# PLP1 – Myelin proteolipid protein, Macaca mulatta [I0FH09]

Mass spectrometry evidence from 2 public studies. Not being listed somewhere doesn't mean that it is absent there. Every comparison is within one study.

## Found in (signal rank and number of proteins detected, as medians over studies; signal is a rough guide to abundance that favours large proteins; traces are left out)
* hippocampus: #1 of 5800 (1 study)
* hypothalamus: #2 of 6100 (1 study)
* supramarginal gyrus: #3 of 6200 (1 study)
* superior temporal gyrus: #7 of 6000 (1 study)
* frontal pole: #9 of 6000 (1 study)
* dorsolateral prefrontal cortex: #6 of 1100 (1 study)
* primary visual cortex: #8 of 1200 (1 study)
* entorhinal cortex: #12 of 1300 (1 study)